PP_4528 – Transcriptional regulator, Pseudomonas putida

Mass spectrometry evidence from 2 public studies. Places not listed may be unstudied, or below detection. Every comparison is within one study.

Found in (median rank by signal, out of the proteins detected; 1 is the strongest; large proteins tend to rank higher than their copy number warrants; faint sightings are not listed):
- cultured cells  #1300 of 3700 (1 study)

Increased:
- 1 g/L isoprenol vs glucose, in Pseudomonas putida KT2440 wild-type cells carrying plasmid pTE518: quantified only in 1 g/L isoprenol (n=2)
- 2 g/L isoprenol vs glucose, in Pseudomonas putida KT2440 wild-type cells carrying plasmid pTE518: quantified only in 2 g/L isoprenol (n=2)
- 24 h vs 8 h in deepwell plates, in Pseudomonas putida KT2440 engineered strain 2595: 5.6× (n=3)
- 48 h vs 8 h in deepwell plates, in Pseudomonas putida KT2440 engineered strain 2595: 7.4× (n=3); this study has 2 more such comparisons